Title: Mus musculus Ripk1 Receptor-interacting serine/threonine-protein kinase 1

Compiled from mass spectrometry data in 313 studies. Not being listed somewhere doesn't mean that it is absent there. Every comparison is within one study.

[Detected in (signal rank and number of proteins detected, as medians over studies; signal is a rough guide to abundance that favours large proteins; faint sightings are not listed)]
  B16-F10 cells  no. 1100 of 7400 (1 study)
  activated CD4+ T cells  no. 930 of 4600 (2 studies, 800 to 1100)
  preosteoclasts  no. 1100 of 5600 (1 study)
  N9 microglia  no. 1200 of 6300 (1 study)
  MIN6 cells  no. 1500 of 8300 (1 study)
  blood progenitor cells  no. 1600 of 8300 (1 study)
  AML cells  no. 1300 of 5600 (1 study)
  spinal cord macrophages  no. 1700 of 8400 (1 study)
  liver sinusoidal endothelial cells  no. 1600 of 6500 (1 study)
  lung adenocarcinoma cells  no. 1500 of 5500 (1 study)
  bone marrow-derived macrophages  no. 1400 of 5100 (11 studies, middle half 1200 to 1700)
  bone marrow inflammatory monocytes  no. 1600 of 6700 (1 study)
  naive CD4+ T cells  no. 1300 of 4200 (2 studies, 620 to 2000)
  hematopoietic progenitor cells  no. 1600 of 6600 (1 study)
  Hoxb8-derived macrophages  no. 1500 of 5100 (2 studies, 1300 to 1600)
  cortical astrocytes  no. 1600 of 6500 (1 study)
  glomeruli  no. 2000 of 9700 (1 study)
  induced regulatory T cells  no. 1300 of 3800 (1 study)
  spleen T cells  no. 1200 of 3300 (1 study)
  Th2 cells  no. 1800 of 7200 (2 studies, 1500 to 2000)
  bone marrow  no. 1700 of 6200 (3 studies, 1400 to 2800)
  cytotoxic T cells  no. 1700 of 6600 (5 studies, 1300 to 1800)
  immortalized bone marrow-derived macrophages  no. 1400 of 4400 (5 studies, 1200 to 2400)
  tenocytes  no. 1700 of 6200 (1 study)
  cultured microglia  no. 1800 of 7000 (1 study)
  podocytes  no. 1900 of 7400 (1 study)
  γδT17 cells  no. 1700 of 6100 (1 study)
  peritoneal macrophages  no. 1800 of 6800 (1 study)
  natural killer cells  no. 1500 of 4600 (2 studies, 1500 to 1600)
  lymph node T cells  no. 2000 of 7000 (1 study)
  IMG microglial cells  no. 2100 of 7700 (2 studies, 1700 to 2500)
  Th17 cells  no. 1900 of 6000 (1 study)
  MutuDC cells  no. 2000 of 6400 (1 study)
  bEnd.3 cells  no. 1800 of 5300 (2 studies, 1200 to 2400)
  pancreatic cancer organoids  no. 1800 of 5100 (1 study)
  bone marrow monocytes  no. 1600 of 4100 (1 study)
  CD8+ T cells  no. 2000 of 6700 (12 studies, middle half 1700 to 2400)
  lung neutrophils  no. 1600 of 4000 (2 studies, 1500 to 1800)
  bone marrow neutrophils  no. 1600 of 4000 (3 studies, 1400 to 2000)
  jejunum  no. 2300 of 7600 (2 studies, 1700 to 2800)
  Hoxb8-derived neutrophils  no. 1700 of 3900 (1 study)
  peritoneal exudate cells  no. 1900 of 4700 (1 study)
  macrophages  no. 2000 of 5500 (2 studies, 1500 to 2500)
  liver endothelial cells  no. 1700 of 4100 (1 study)
  hepatocytes  no. 2400 of 7600 (3 studies, 2200 to 4200)
  splenic red pulp macrophages  no. 2200 of 6400 (1 study)
  iKras PDAC cells  no. 2000 of 5100 (1 study)
  colon epithelium (Mus musculus with Citrobacter rodentium)  no. 2200 of 6300 (1 study)
  synovial fluid cells  no. 1600 of 3100 (1 study)
  lung fibroblasts  no. 2300 of 7100 (1 study)
  colon epithelial cells  no. 2300 of 6800 (3 studies, 2000 to 3000)
  CD4+ T cells  no. 2300 of 7100 (7 studies, 1700 to 3000)
  CLU177 cells  no. 1800 of 4100 (1 study)
  peritoneal mast cells  no. 1900 of 4700 (1 study)
  embryonic fibroblasts  no. 2300 of 6400 (18 studies, middle half 1500 to 2700)
  skin fibroblasts  no. 2100 of 5400 (1 study)
  mast cells  no. 2300 of 6600 (1 study)
  reticulocytes  no. 1500 of 2700 (1 study)
  T cells  no. 2300 of 6100 (3 studies, 2000 to 2400)
  Paneth cells (Mus musculus with Salmonella enterica)  no. 2000 of 4600 (1 study)
  Paneth cells  no. 2000 of 4600 (1 study)
  BV-2 cells  no. 2300 of 6100 (4 studies, 1500 to 3300)
  spleen  no. 2600 of 7500 (9 studies, middle half 2200 to 3200)
  activated splenocytes  no. 2100 of 5000 (1 study)
  naive CD8+ T cells  no. 2000 of 4700 (2 studies, 1900 to 2200)
  bone marrow-derived dendritic cells  no. 1600 of 2900 (2 studies, 1500 to 1800)
  B cells  no. 2500 of 6800 (2 studies, 1800 to 3200)
  Pfa1 cells  no. 2000 of 4100 (1 study)
  paw skin  no. 2600 of 6900 (2 studies, 2100 to 3000)
  intestinal crypts  no. 2000 of 4100 (1 study)
  AML12 cells  no. 2000 of 4100 (3 studies, 1100 to 2300)
  MH22a cells  no. 2400 of 6300 (1 study)
  osteoclasts  no. 1800 of 3400 (1 study)
  fibroblasts  no. 2500 of 6400 (2 studies, 1900 to 3100)
  leukemia stem cells  no. 2500 of 6100 (2 studies, 1700 to 3200)
  ML-1 cells  no. 2700 of 7000 (1 study)
  bone marrow-derived dendritic cells (Mus musculus with Murine coronavirus)  no. 1600 of 2600 (1 study)
  alveolar macrophages  no. 2000 of 4000 (1 study)
  LLC cells  no. 2400 of 5500 (1 study)
  immortalized macrophages  no. 2300 of 4900 (1 study)
  forebrain  no. 2800 of 7600 (1 study)
  activated B cells  no. 2900 of 7800 (2 studies, 2600 to 3100)
  NSC-34 cells  no. 2600 of 6300 (1 study)
  pericytes  no. 2300 of 5000 (1 study)
  Hoxb8-FL cells  no. 1700 of 2600 (1 study)
  blood myeloid cells  no. 2600 of 6000 (1 study)
  C2C12 cells  no. 2600 of 6100 (2 studies, 2300 to 2900)
  T-cell blasts  no. 2100 of 4100 (1 study)
  hepatoma cells  no. 3100 of 8600 (1 study)
  NIH-3T3 cells  no. 2400 of 5300 (6 studies, 2000 to 3500)
  kidney glomerulus  no. 3200 of 8800 (1 study)
  stomach  no. 3000 of 7700 (3 studies, 2800 to 4100)
  thoracic aorta  no. 3000 of 7900 (1 study)
  gonadal adipose tissue  no. 2700 of 6400 (1 study)
  lineage-negative bone marrow cells  no. 2200 of 4000 (1 study)
  intestine  no. 3000 of 7600 (3 studies, 2200 to 3100)
  Hoxb8 progenitor cells  no. 2400 of 4800 (1 study)
  testis  no. 3300 of 8900 (2 studies, 2300 to 4400)
  microglia  no. 2900 of 6800 (4 studies, 2500 to 5600)
  large intestine  no. 3000 of 7300 (1 study)
  pancreatic islets  no. 3200 of 8400 (3 studies, 3000 to 3800)
  spleen B cells  no. 2700 of 5900 (2 studies, 2700 to 2800)
  primary hepatocytes  no. 2500 of 4900 (2 studies, 1700 to 3300)
  RAW264.7 cells  no. 2500 of 5100 (4 studies, 1600 to 3000)
  visceral adipose tissue  no. 3400 of 8700 (1 study)
  sciatic nerve  no. 3100 of 7000 (3 studies, 2800 to 3700)
  calvarial osteoblasts  no. 2500 of 4800 (1 study)
  liver  no. 2800 of 5700 (46 studies, middle half 2200 to 3300)
  embryo head  no. 3200 of 7400 (1 study)
  small cell lung cancer cells  no. 2800 of 5700 (1 study)
  lung  no. 2900 of 6300 (13 studies, middle half 2700 to 3400)
  Ba/F3 cells  no. 2700 of 5300 (2 studies, 2200 to 3200)
  Hepa 1-6 cells  no. 2900 of 6100 (2 studies, 2600 to 3200)
  subcutaneous adipose tissue  no. 3500 of 8700 (1 study)
  pancreatic cancer cells  no. 3200 of 7100 (1 study)
  small intestine  no. 2900 of 6000 (2 studies, 2100 to 3700)
  glomerulus  no. 2900 of 6100 (3 studies, 2300 to 3500)
  gastric epithelial cells  no. 2500 of 4400 (1 study)
  lung tumor  no. 2800 of 5500 (1 study)
  colon  no. 3300 of 7500 (5 studies, 1600 to 4000)
  E0771 cells  no. 3000 of 6000 (1 study)
  preMegE bone marrow progenitors  no. 2500 of 4200 (1 study)
  small intestine epithelium  no. 2700 of 4900 (1 study)
  subcutaneous white adipose tissue  no. 3100 of 6100 (3 studies, 2700 to 3400)
  mini-oocytes  no. 3100 of 6000 (1 study)
  ovary  no. 3300 of 6900 (2 studies, 2900 to 3700)
  preCFU-E bone marrow progenitors  no. 2700 of 4400 (1 study)
  bone marrow pro/pre-B cells  no. 2600 of 4200 (1 study)
  epididymal white adipose tissue  no. 3200 of 6200 (3 studies, 2400 to 3400)
  brown adipose tissue  no. 3200 of 6000 (4 studies, 1200 to 4400)
  diaphragm  no. 3200 of 6100 (1 study)
  full-grown oocytes  no. 2700 of 4200 (1 study)
  blood basophils  no. 2500 of 3700 (1 study)
  kidney  no. 3300 of 6000 (15 studies, middle half 3000 to 3900)
  pelvis  no. 3300 of 6100 (1 study)
  cancer-associated fibroblasts  no. 3200 of 5500 (1 study)
  forearm bone  no. 3400 of 6400 (1 study)
  reprogrammed hepatocytes  no. 2700 of 3800 (1 study)
  marginal zone B cells  no. 3000 of 4900 (1 study)
  proximal colon  no. 3400 of 5900 (1 study)
  splenic marginal zone B cells  no. 3100 of 4900 (1 study)
  adipose tissue  no. 3500 of 6500 (1 study)
  thymus  no. 3900 of 7900 (2 studies, 2900 to 4900)
  distal colon  no. 3400 of 6000 (1 study)
  MEF cells  no. 3200 of 5100 (1 study)
  femur  no. 3500 of 6200 (1 study)
  gonadal white adipocytes  no. 3900 of 7600 (1 study)
  primary myoblasts  no. 3600 of 6000 (1 study)
  ileum  no. 3600 of 6100 (1 study)
  cardiac outflow tract  no. 3700 of 6200 (1 study)
  right atrium  no. 3500 of 5500 (1 study)
  intestinal epithelial cells  no. 4000 of 7300 (1 study)
  B16 cells  no. 3600 of 5600 (1 study)
  J774A.1 cells  no. 3700 of 5900 (1 study)
  kidney tubules  no. 3800 of 6100 (2 studies, 3800 to 3900)
  mIMCD3 cells  no. 3700 of 5500 (1 study)
  right ventricle  no. 3500 of 5100 (1 study)
  left atrium  no. 3700 of 5500 (1 study)
  somites  no. 4300 of 7500 (1 study)
  embryonic stem cells  no. 4000 of 6200 (8 studies, middle half 3700 to 4100)
  LM3 cells  no. 3800 of 5800 (1 study)
  posterior presomitic mesoderm  no. 4400 of 7400 (1 study)
  brain  no. 4700 of 8300 (2 studies, 3800 to 5600)
  brain endothelial cells  no. 4500 of 7200 (1 study)
  pancreas  no. 4500 of 7400 (2 studies, 4500 to 4600)
  anterior presomitic mesoderm  no. 4600 of 7500 (1 study)
  muscle stem cells  no. 4400 of 6900 (1 study)
  hippocampal neurons  no. 5000 of 8000 (1 study)
  mammary xenograft tumor (Homo sapiens with Mus musculus)  no. 5100 of 8100 (1 study)
  spermatogonia  no. 5000 of 7300 (1 study)
  spinal cord stem cell cultures  no. 5300 of 7700 (1 study)

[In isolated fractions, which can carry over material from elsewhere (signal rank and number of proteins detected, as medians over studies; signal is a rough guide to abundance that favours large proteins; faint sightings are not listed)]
  bone marrow-derived macrophages, phagosomes  no. 590 of 2100 (1 study)
  bone marrow, cytoplasm  no. 1200 of 7300 (1 study)
  liver, nuclear extract  no. 1900 of 6500 (1 study)
  bone marrow, membranes  no. 2400 of 8500 (1 study)

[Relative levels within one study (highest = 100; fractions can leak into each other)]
  liver 100, kidney 92, brain 43
  cultured microglia 100, BV-2 cells 80, microglia 15
  liver 100, kidney 79, brain 37
  bone marrow 100, spleen 90, small intestine 80, stomach 60, down to kidney 37
  paw skin 100, sciatic nerve 63, dorsal root ganglion 12

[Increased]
  LPS + IL-4 stimulation vs naive [primary B cells from mouse lymph nodes, activated in culture]: 3.8-fold (n=3)
  activated vs naive [primary B cells from mouse lymph nodes]: 1.6-fold (n=3)
  LPS and IL-4 (24 h) vs naive [CD19+ B cells sorted from lymph nodes of adult C57BL/6 mice]: 1.9-fold (n=3)
  anti-CD40 + IL-4 (40 h) vs naive [B cells purified from lymph nodes of adult C57BL/6 mice]: 1.9-fold (n=3)
  anti-IgM + anti-CD40 + IL-4 (40 h) vs naive [B cells purified from lymph nodes of adult C57BL/6 mice]: 1.6-fold (n=3)
  anti-IgM + IL-4 (40 h) vs naive [B cells purified from lymph nodes of adult C57BL/6 mice]: 1.7-fold (n=3)
  day 3 vs day 0 of reprogramming, CYLD-deficient [mouse embryonic fibroblasts and early iPSC colonies during reprogramming with Yamanaka factors]: 2.1-fold (n=3)
  day 4 neutrophils vs day 0 progenitors, control cells [neutrophils differentiated from mouse Hoxb8 cells for 4 days vs mouse Hoxb8 cell-derived progenitors, before differentiation]: 1.7-fold (n=3)
  ethanol vs untreated, in wild-type cells [mouse kidney medullary (KM) cells]: 3-fold (n=3)
  Apc/Smad4 intestinal cancer cachexia vs wild-type littermates, males [liver of C57BL/6N-background mice]: 1.9-fold (n=2)
  hepatocyte-specific Atg7 knockout vs control [cytoplasmic fraction of livers from 3-month-old C57BL/6 mice]: 1.8-fold
  C26 tumour-bearing cachexia vs PBS control, both vehicle-treated [liver of adult male CD2F1 mice]: 2-fold (n=4)
  Ube2h conditional knockout vs wild type [sorted blood reticulocytes of mice]: 1.3-fold (n=3)
  Ube2h conditional knockout (Vav1-Cre) vs wild type [sorted blood reticulocytes of mice]: 1.4-fold (n=3)
  Maea conditional knockout (Vav1-Cre) vs wild type [sorted blood reticulocytes of mice]: 1.9-fold (n=2)
  Pkp2 conditional knockout vs control [right ventricle of mice]: 1.4-fold (n=5)
  chronic hypoxia added to high-fat diet and L-NAME vs high-fat diet and L-NAME alone [right ventricle of adult mice]: quantified only in RV RV-HFpEF (n=5)

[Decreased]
  Compound 27 Elovl1 inhibitor (7 days) vs vehicle [membrane fraction of bone marrow cells from INR leukemic mice co-cultured with bone marrow endothelial cells]: 1.6-fold (n=3)
  4 weeks vs 1 week of age [brain of C57BL/6J mice]: 2.3-fold (n=9)
  DSS colitis day 38 vs healthy [decellularized extracellular matrix of colon from mice]: 1.9-fold (n=5)
  DSS colitis day 80 vs healthy [decellularized extracellular matrix of colon from mice]: 2.6-fold (n=5)
  wild-type C. rodentium-attached cells (6 dpi) vs uninfected [EpCAM+ colonic epithelial cells sorted from distal colon of C57BL/6 mice]: 2.4-fold (n=3)
  CRM12 C. rodentium-attached cells (6 dpi) vs uninfected [EpCAM+ colonic epithelial cells sorted from distal colon of C57BL/6 mice]: 2-fold (n=3)
  C. rodentium-attached vs non-attached cells, wild-type infection at 6 dpi [EpCAM+ colonic epithelial cells sorted from distal colon of C57BL/6 mice]: 1.5-fold (n=3)
  C. rodentium-attached vs non-attached cells, CRM12 infection at 6 dpi [EpCAM+ colonic epithelial cells sorted from distal colon of C57BL/6 mice]: 1.4-fold (n=3)
  oxaliplatin (50 uM, 48 h) vs vehicle [cultured dorsal root ganglion explants of adult wild-type mice]: 1.6-fold (n=4)
  oxaliplatin (25 uM, 48 h) vs vehicle [cultured dorsal root ganglion explants of adult wild-type mice]: 1.7-fold (n=4)
  CYLD-deficient vs wild-type, day 4 of reprogramming [mouse embryonic fibroblasts and early iPSC colonies during reprogramming with Yamanaka factors]: 1.5-fold (n=3)
  72 h of epiblast-like cell induction vs untreated [mouse embryonic stem cells (E14TG2a) differentiated towards epiblast-like cells]: 1.8-fold (n=4)
  2iL to serum/LIF for 7 days vs 2iL [mouse E14Tg2a embryonic stem cells]: 1.8-fold (n=3)

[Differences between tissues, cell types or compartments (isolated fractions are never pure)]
  kidney vs brain [Mus musculus]: 2.1-fold higher (n=2)
  kidney vs liver, ZT7 [Mus musculus nuclear extract]: 1.6-fold lower (n=3)
  liver vs brain [Mus musculus]: 2.3-fold higher (n=2)
  liver vs brain [Mus musculus]: 2.7-fold higher (n=2)
  lung vs liver, ZT7 [Mus musculus nuclear extract]: 1.6-fold lower (n=3)
  TIS vs parental cell lysate [Mus musculus T-cell blasts]: 1.8-fold higher (n=3)

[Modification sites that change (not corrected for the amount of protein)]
  S313 phosphorylation (Q60855): chronic insulin vs untreated, both insulin-stimulated [mouse 3T3-L1 adipocytes differentiated in culture]: 2.2-fold lower (n=4)
  S313 phosphorylation (Q60855): TNF vs untreated, both insulin-stimulated [mouse 3T3-L1 adipocytes differentiated in culture]: 1.8-fold lower (n=4)
  S313 phosphorylation (Q60855): EPO vs untreated, wild-type JAK2 [mouse Ba/F3 pro-B cells expressing JAK2]: 1.7-fold higher (n=4)
  S313 phosphorylation (Q60855): ruxolitinib and EPO vs EPO alone, wild-type JAK2 [mouse Ba/F3 pro-B cells expressing JAK2]: 1.8-fold lower (n=4)
  S313 phosphorylation (Q60855): long-acting glucagon analogue vs vehicle, chow diet [liver of mice]: 1.5-fold lower (n=4)
  S313 phosphorylation (Q60855): long-acting glucagon analogue vs vehicle, wild type on high-fat diet [liver of mice]: 1.8-fold lower (n=4)
  S321 phosphorylation (Q60855): ruxolitinib and EPO vs EPO alone, wild-type JAK2 [mouse Ba/F3 pro-B cells expressing JAK2]: 5.5-fold lower (n=4)
  S332 phosphorylation (Q60855): ruxolitinib and EPO vs EPO alone, wild-type JAK2 [mouse Ba/F3 pro-B cells expressing JAK2]: 5.3-fold lower (n=4)
  S415 phosphorylation (Q60855): insulin (100 nM, 10 min) vs no insulin, in dexamethasone-treated cells [mouse 3T3-L1 adipocytes differentiated in culture]: 1.7-fold higher (n=4)
  S415 phosphorylation (Q60855): chronic insulin vs untreated, both insulin-stimulated [mouse 3T3-L1 adipocytes differentiated in culture]: 3-fold lower (n=4)
  S415 phosphorylation (Q60855): dexamethasone vs untreated, both insulin-stimulated [mouse 3T3-L1 adipocytes differentiated in culture]: 1.6-fold higher (n=4)
  S415 phosphorylation (Q60855): JAK2 V617F vs wild-type JAK2, both untreated [mouse Ba/F3 pro-B cells expressing JAK2]: quantified only in V617F untreated (n=4)
  S415 phosphorylation (Q60855): MEK inhibitor vs DMSO [mouse Ba/F3 pro-B cells expressing JAK2 V617F]: quantified only in DMSO (n=4)
  T21 phosphorylation (Q60855): insulin (100 nM, 10 min) vs no insulin, in MPQ-treated cells [mouse 3T3-L1 adipocytes differentiated in culture]: 5.3-fold lower (n=4)